# Cer 41:2;O2

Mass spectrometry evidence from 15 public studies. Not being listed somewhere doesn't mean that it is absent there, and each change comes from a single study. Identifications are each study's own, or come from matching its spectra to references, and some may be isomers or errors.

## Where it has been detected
- blood plasma (Homo sapiens)  3 studies
- heart (Mus musculus)  2 studies
- skeletal muscle (Danio rerio)  1 study
- 22Rv1 cells (Homo sapiens)  1 study
- umbilical cord blood plasma (Homo sapiens)  1 study
- cord blood plasma (Homo sapiens)  1 study
- frontal cortex (Homo sapiens)  1 study
- RCC4 cells (Homo sapiens)  1 study
- cerebral cortex (Mus musculus)  1 study
- bone marrow-derived macrophages (Mus musculus)  1 study
- blood serum (Rattus norvegicus)  1 study
- hippocampus (Rattus norvegicus)  1 study
- heart (Rattus norvegicus)  1 study
- liver (Rattus norvegicus)  1 study
- brown adipose tissue (Rattus norvegicus)  1 study
- white adipose tissue (Rattus norvegicus)  1 study
- blood plasma (Rattus norvegicus)  1 study
- optic tectum (Xenopus laevis)  1 study

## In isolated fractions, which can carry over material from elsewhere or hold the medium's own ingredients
- frontal cortex, extracellular vesicles (Homo sapiens)  1 study
- heart, mitochondria (Mus musculus)  1 study

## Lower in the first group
- high-fat diet vs low-fat control diet, before meal [blood plasma of rats fed a high-fat diet vs blood plasma of rats fed a low-fat control diet]: 1.9x (n=10)

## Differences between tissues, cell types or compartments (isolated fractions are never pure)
- cord blood vs first trimester maternal plasma [Homo sapiens]: 2.4x lower (n=44)